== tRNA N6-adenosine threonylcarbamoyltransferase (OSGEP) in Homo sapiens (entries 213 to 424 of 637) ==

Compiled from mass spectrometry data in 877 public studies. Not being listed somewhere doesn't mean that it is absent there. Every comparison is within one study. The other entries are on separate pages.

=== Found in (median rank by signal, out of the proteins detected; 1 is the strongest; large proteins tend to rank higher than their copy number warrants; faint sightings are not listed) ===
- LP-1 cells | no. 2700 of 8100 (1 study)
- osteosarcoma cells | no. 2600 of 7100 (1 study)
- peripheral blood leukemia cells | no. 2300 of 5600 (3 studies, 1500 to 2600)
- RPMI-8226 cells | no. 2400 of 6200 (2 studies, 1500 to 3200)
- kidney | no. 2000 of 4500 (3 studies, 1600 to 2700)
- fibroblasts (Homo sapiens with Human betaherpesvirus 5) | no. 2500 of 6900 (1 study)
- brainstem | no. 1900 of 4000 (1 study)
- retinal pigment epithelium | no. 2600 of 7100 (1 study)
- peripheral blood mononuclear cells | no. 2400 of 5900 (5 studies, 920 to 2900)
- breast tumor | no. 2100 of 4600 (5 studies, 1100 to 2200)
- MDA-MB-231 cells | no. 2100 of 4900 (29 studies, middle half 1900 to 2700)
- ME-1 cells | no. 2300 of 5800 (1 study)
- KBM-7 cells | no. 2700 of 7500 (1 study)
- olfactory mucosa | no. 1800 of 3300 (1 study)
- SK-N-BE(2) cells | no. 2500 of 6800 (2 studies, 2400 to 2700)
- HUVEC-CS cells | no. 2400 of 5900 (1 study)
- A549 cells (Homo sapiens with Human adenovirus C serotype 5) | no. 2300 of 5600 (1 study)
- LS1034 cells | no. 2800 of 7900 (1 study)
- H460 cells | no. 2500 of 6500 (1 study)
- Capan-2 cells | no. 2200 of 4900 (1 study)
- JHOC-5 cells | no. 2600 of 6900 (2 studies, 2000 to 3100)
- nasal epithelium ALI culture (Homo sapiens with Severe acute respiratory syndrome coronavirus 2) | no. 2100 of 4300 (1 study)
- H4 neuroglioma cells | no. 1800 of 3500 (1 study)
- ML-2 cells | no. 2400 of 5800 (1 study)
- MEL202 R625G-DEG cells | no. 2800 of 7900 (1 study)
- nasal epithelium ALI culture | no. 2100 of 4300 (1 study)
- HT-1080 cells | no. 2900 of 8200 (3 studies, 2500 to 3800)
- AGS cells | no. 2300 of 5300 (3 studies, 2200 to 2300)
- LNCaP cells | no. 2500 of 6100 (6 studies, 1900 to 3400)
- lung adenocarcinoma cells | no. 2700 of 7100 (2 studies, 1600 to 3800)
- soleus muscle | no. 2200 of 4700 (2 studies, 1800 to 2500)
- induced pluripotent stem cells | no. 2800 of 7700 (14 studies, middle half 2300 to 2900)
- Calu-3 cells (Homo sapiens with Severe acute respiratory syndrome coronavirus 2) | no. 2700 of 7400 (4 studies, 2000 to 5000)
- KM12SM cells | no. 2600 of 6700 (1 study)
- metastatic pancreatic ductal adenocarcinoma tumor | no. 2600 of 7000 (1 study)
- prostate cancer organoids | no. 2700 of 7100 (1 study)
- A549 cells | no. 2500 of 6400 (23 studies, middle half 2200 to 3000)
- KM12C cells | no. 2600 of 6800 (1 study)
- Caco-2 cells | no. 2200 of 4900 (4 studies, 1900 to 3000)
- BT40 cells | no. 2200 of 4600 (1 study)
- cervical squamous cell carcinoma cells | no. 2500 of 6300 (1 study)
- HMy2.C1R cells | no. 2800 of 7700 (1 study)
- U937 cells | no. 2300 of 5400 (6 studies, 1900 to 3300)
- olfactory bulb | no. 1900 of 3300 (1 study)
- MDA-MB-415 cells | no. 2000 of 4000 (1 study)
- AMO-1 cells | no. 2000 of 3900 (2 studies, 1800 to 2200)
- Ewing sarcoma cells | no. 2800 of 7300 (1 study)
- granulosa cells | no. 2200 of 4600 (2 studies, 1900 to 2500)
- glioblastoma stem cells | no. 1900 of 3400 (1 study)
- CD34+ bone marrow cells | no. 2100 of 4100 (1 study)
- Panc-1 cells | no. 2600 of 6600 (5 studies, 330 to 3300)
- DLD-1 cells | no. 2900 of 7800 (4 studies, 2500 to 3300)
- HaCaT cells | no. 3000 of 8400 (3 studies, 1900 to 3700)
- HT-29 cells | no. 3100 of 9100 (3 studies, 2100 to 4800)
- SEM cells | no. 3000 of 8100 (1 study)
- SW1990 cells | no. 2800 of 7000 (1 study)
- T47D cells | no. 2300 of 4800 (7 studies, 1600 to 3200)
- Expi293F cells | no. 1900 of 3400 (1 study)
- A549 cells (Homo sapiens with Influenza B virus) | no. 2400 of 5300 (1 study)
- interventricular septum | no. 2400 of 5400 (1 study)
- MM.1S cells | no. 2600 of 6400 (6 studies, 1600 to 3300)
- skin fibroblasts | no. 2200 of 4500 (6 studies, 1900 to 3400)
- brain microvascular endothelial cells | no. 2300 of 4900 (5 studies, 570 to 3300)
- iPSC-derived midbrain dopaminergic neurons | no. 2700 of 6800 (2 studies, 2500 to 3000)
- mesenchymal stem cells | no. 2800 of 6900 (2 studies, 2300 to 3200)
- iPSC-derived cardiomyocytes | no. 2700 of 6400 (4 studies, 2400 to 3300)
- choroid plexus organoids | no. 2600 of 6300 (1 study)
- NB1 cells | no. 3000 of 8300 (2 studies, 2300 to 3800)
- tumor | no. 2600 of 6200 (1 study)
- prostate cancer cells | no. 3100 of 8400 (2 studies, 2300 to 3800)
- mammary xenograft tumor (Homo sapiens with Mus musculus) | no. 3000 of 8100 (1 study)
- liver sinusoidal endothelial cells | no. 2800 of 6800 (1 study)
- Huh7 xenograft tumor (Homo sapiens with Mus musculus) | no. 2200 of 4400 (1 study)
- HepG2 cells | no. 2800 of 7000 (16 studies, middle half 2600 to 3600)
- cholangiocytes | no. 2900 of 7500 (1 study)
- pluripotent stem cells | no. 2500 of 5600 (1 study)
- pancreatic stellate cells | no. 2200 of 4200 (1 study)
- T2 cells | no. 2300 of 4700 (1 study)
- kidney tubulointerstitium | no. 2800 of 6800 (1 study)
- synovial fibroblasts | no. 2600 of 6000 (1 study)
- HAP1 cells | no. 2900 of 7100 (10 studies, middle half 2300 to 3600)
- ABC-1 cells | no. 2000 of 3300 (1 study)
- skeletal muscle myotubes | no. 2000 of 3400 (2 studies, 1800 to 2200)
- placenta barrier model | no. 2900 of 7000 (1 study)
- AsPC-1 cells | no. 2500 of 5300 (2 studies, 2100 to 2900)
- A1847 cells | no. 2300 of 4400 (1 study)
- MCF-7 cells | no. 2800 of 6700 (16 studies, middle half 2400 to 3600)
- U1 cells (Homo sapiens with Human immunodeficiency virus 1) | no. 2800 of 6400 (1 study)
- melanoma tumor | no. 1800 of 2700 (1 study)
- endothelial cells | no. 2300 of 4300 (1 study)
- SD-1 cells | no. 2600 of 5700 (1 study)
- 22Rv1 cells | no. 2500 of 5200 (7 studies, 1600 to 4800)
- TT cells | no. 3100 of 8100 (1 study)
- neutrophils | no. 2000 of 3200 (3 studies, 1900 to 2000)
- skin | no. 2300 of 4700 (1 study)
- OVCAR-8 cells | no. 2700 of 6000 (3 studies, 1100 to 2900)
- hepatocytes | no. 2200 of 4100 (5 studies, 1800 to 3100)
- HCC1937 cells | no. 2200 of 4100 (1 study)
- NCI-H1568 cells | no. 2900 of 7200 (1 study)
- MUTZ-3 cells | no. 2200 of 4200 (1 study)
- Ishikawa cells | no. 2500 of 5400 (2 studies)
- hepatic stellate cells | no. 2800 of 6400 (1 study)
- fibroblasts | no. 2900 of 6800 (5 studies, 2200 to 4400)
- bronchoalveolar lavage fluid | no. 2400 of 4600 (1 study)
- Panc 10.05 cells | no. 2600 of 5500 (1 study)
- microglia | no. 3000 of 7200 (1 study)
- bone marrow mesenchymal stromal cells | no. 2700 of 5800 (1 study)
- RD cells (Homo sapiens with Enterovirus A71) | no. 1800 of 2600 (1 study)
- WM239A cells | no. 3000 of 7200 (1 study)
- lung tumor | no. 2600 of 5700 (4 studies, 1800 to 4000)
- iPSC-derived cardiac cells | no. 2900 of 6800 (1 study)
- neurons | no. 2700 of 5800 (1 study)
- myocardium | no. 2700 of 6000 (1 study)
- intestine | no. 1800 of 2600 (1 study)
- teratoma | no. 2100 of 3400 (1 study)
- DAOY cells | no. 2700 of 5900 (2 studies, 2300 to 3100)
- RERF-LC-KJ cells | no. 2000 of 3300 (1 study)
- skeletal muscle | no. 1900 of 3000 (3 studies, 380 to 3500)
- HPAF-II cells | no. 2500 of 4900 (1 study)
- MDA-MB-231-LM2 cells | no. 2600 of 5600 (1 study)
- enteroids | no. 2800 of 6300 (1 study)
- hippocampal graft (Homo sapiens with Mus musculus) | no. 3100 of 7600 (1 study)
- intestinal epithelial cell monolayers | no. 2600 of 5500 (1 study)
- 293T cells | no. 2600 of 5400 (2 studies, 1900 to 3300)
- SK-OV-3 cells | no. 2500 of 4900 (2 studies, 1800 to 3200)
- CHME3 cells | no. 2200 of 3800 (1 study)
- colon organoids | no. 3100 of 7500 (1 study)
- induced neurons | no. 3000 of 6800 (4 studies, 2100 to 3400)
- KM12L4a cells | no. 2700 of 5600 (1 study)
- A549-hACE2 cells (Homo sapiens with Severe acute respiratory syndrome coronavirus 2) | no. 2900 of 6700 (1 study)
- luminal progenitor cells | no. 2700 of 5800 (1 study)
- left ventricle | no. 2800 of 6200 (3 studies, 1900 to 5000)
- white matter | no. 2600 of 5200 (2 studies, 2300 to 2900)
- BxPC-3 cells | no. 2100 of 3400 (2 studies, 2000 to 2100)
- giant cell tumor of bone cells | no. 3000 of 7000 (1 study)
- adipocytes | no. 2000 of 3000 (1 study)
- MD55A3 cells | no. 3100 of 7700 (1 study)
- JSQ-3 cells | no. 2100 of 3300 (1 study)
- intermediate monocytes | no. 2300 of 4100 (1 study)
- blood neutrophils | no. 2400 of 4200 (4 studies, 1800 to 2400)
- hepatocyte spheroids | no. 2200 of 3700 (1 study)
- AC16 cells | no. 2900 of 6500 (2 studies, 2300 to 3500)
- peripheral blood AML blasts | no. 2700 of 5500 (1 study)
- SKM-1 cells | no. 2800 of 6000 (1 study)
- DU145 cells | no. 2900 of 6200 (2 studies, 2500 to 3200)
- left ventricle myocardium | no. 1900 of 2800 (1 study)
- Ewing sarcoma xenograft tumors (Homo sapiens with Mus musculus) | no. 2700 of 5600 (1 study)
- EBC-1 cells | no. 3100 of 7100 (1 study)
- cortical organoids | no. 2500 of 4800 (3 studies, 1600 to 3500)
- A549-hACE2 cells | no. 3000 of 6700 (1 study)
- transplanted colon organoids | no. 2500 of 4700 (1 study)
- naive pluripotent stem cells | no. 2400 of 4300 (1 study)
- induced hepatocytes | no. 2800 of 5900 (1 study)
- LM3 cells | no. 2700 of 5300 (1 study)
- iPSC-derived cortical neurons | no. 2700 of 5500 (2 studies, 2400 to 3000)
- CD8+ CAR-T cells | no. 2900 of 6400 (1 study)
- dermal fibroblasts | no. 2800 of 5800 (7 studies, 2200 to 4200)
- 92-1 cells | no. 2000 of 2900 (1 study)
- oral squamous cell carcinoma | no. 2500 of 4600 (1 study)
- SK-BR-3 cells | no. 2700 of 5600 (3 studies, 1900 to 3700)
- HepAD38 cells | no. 2400 of 4400 (1 study)
- dermal microvascular endothelial cells | no. 3000 of 6700 (2 studies, 1700 to 4300)
- double-positive cells | no. 2800 of 5800 (1 study)
- Caco-2 cells (Homo sapiens with Severe acute respiratory syndrome coronavirus 2) | no. 2600 of 5100 (2 studies, 2400 to 2800)
- glioblastoma cells | no. 3200 of 7200 (3 studies, 1700 to 3800)
- tumor pericytes | no. 2800 of 5600 (1 study)
- liver | no. 2600 of 4900 (14 studies, middle half 2500 to 3000)
- SCaBER cells | no. 2700 of 5400 (1 study)
- heart left ventricle | no. 3100 of 6800 (2 studies, 2800 to 3300)
- Huh7 cells | no. 3200 of 7600 (7 studies, 1600 to 4100)
- lentoid bodies | no. 3500 of 8700 (1 study)
- iPSC-derived cardiomyocyte differentiation culture | no. 2500 of 4400 (1 study)
- exocrine pancreas parenchyma | no. 2900 of 5900 (1 study)
- LS174T cells | no. 2900 of 6000 (1 study)
- CD4+CCR6+ T cells | no. 2600 of 5000 (1 study)
- OCI-AML3 cells | no. 2500 of 4300 (3 studies, 1500 to 2600)
- VCaP cells | no. 3000 of 6300 (2 studies, 2900 to 3000)
- A549-ACE2 cells (Homo sapiens with Severe acute respiratory syndrome-related coronavirus) | no. 2800 of 5700 (1 study)
- A431 cells | no. 3000 of 6200 (2 studies, 2000 to 3900)
- cancer-associated fibroblasts | no. 3100 of 6700 (2 studies)
- 293T cells (Homo sapiens with Severe acute respiratory syndrome coronavirus 2) | no. 3300 of 7600 (1 study)
- ovarian clear cell carcinoma cells | no. 3000 of 6100 (1 study)
- adipose tissue mast cells | no. 2100 of 3000 (1 study)
- SW480 and SW620 cells | no. 2300 of 3700 (1 study)
- pancreatic cancer cells | no. 3200 of 7000 (2 studies)
- acute myeloid leukemia cells | no. 2500 of 4300 (1 study)
- COR-L24 cells | no. 3500 of 8500 (1 study)
- blood | no. 2200 of 3400 (1 study)
- HMC3 cells | no. 3500 of 8100 (2 studies, 2400 to 4500)
- OPM-2 cells | no. 3500 of 8100 (1 study)
- UPMD2 cells | no. 2200 of 3200 (1 study)
- MCF10A cells | no. 3200 of 6800 (6 studies, 2000 to 3600)
- colorectal tumor | no. 2800 of 5100 (4 studies, 2200 to 3100)
- low-density neutrophils | no. 2200 of 3200 (1 study)
- HFFF2 cells | no. 3200 of 6700 (1 study)
- HFFF-TERT fibroblasts (Homo sapiens with Human betaherpesvirus 5) | no. 3300 of 7000 (2 studies, 2600 to 3900)
- H9 embryonic stem cells | no. 2600 of 4600 (1 study)
- anterior lens capsule | no. 2900 of 5500 (1 study)
- gingival fibroblasts (Homo sapiens with Human alphaherpesvirus 1) | no. 2800 of 5200 (1 study)
- KGN cells | no. 2600 of 4200 (2 studies, 1900 to 3300)
- hepatic progenitor cells | no. 2300 of 3400 (1 study)
- LNCaP AI cells | no. 3200 of 6700 (1 study)
- spleen | no. 2300 of 3200 (1 study)
- kidney cortex | no. 3100 of 6200 (1 study)
- SK-MEL-28 cells | no. 4100 of 11000 (1 study)
- 1BR3-hTERT cells | no. 3400 of 7400 (1 study)
- colon cancer cells | no. 3100 of 6100 (1 study)
- cancer cell lines | no. 3300 of 6900 (2 studies, 2500 to 4200)
- HEL92.1.7 cells | no. 3000 of 5800 (1 study)
- bone marrow mesenchymal stem cells | no. 3000 of 5500 (2 studies, 2600 to 3400)
- SH-SY5Y cells | no. 3500 of 7500 (10 studies, middle half 2400 to 3700)
- HFFF2 cells (Homo sapiens with Human betaherpesvirus 5) | no. 3300 of 6800 (1 study)